Beta sliding clamp (Amuc_0816), Akkermansia muciniphila

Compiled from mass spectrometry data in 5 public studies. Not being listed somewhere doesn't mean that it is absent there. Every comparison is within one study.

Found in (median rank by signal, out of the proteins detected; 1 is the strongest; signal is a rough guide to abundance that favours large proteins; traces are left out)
cultured cells  #150 of 710 (3 studies, 98 to 180)
feces (Mus musculus with Bacteroides caecimuris with Akkermansia muciniphila)  #1300 of 3900 (1 study)

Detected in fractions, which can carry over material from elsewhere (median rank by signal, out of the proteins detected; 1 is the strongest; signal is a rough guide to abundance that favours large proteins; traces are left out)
cultured cells, EV-free supernatant  #91 of 1000 (1 study)

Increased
added Akkermansia muciniphila vs Bacteroides caecimuris alone, in control mice, in feces of gnotobiotic mice colonized with Bacteroides caecimuris: quantified only in wild type, +Akkermansia (n=6)

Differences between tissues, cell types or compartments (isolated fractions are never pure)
extracellular vesicles vs EV-free supernatant, in secreted fractions of Akkermansia muciniphila culture medium: 10x lower (n=3)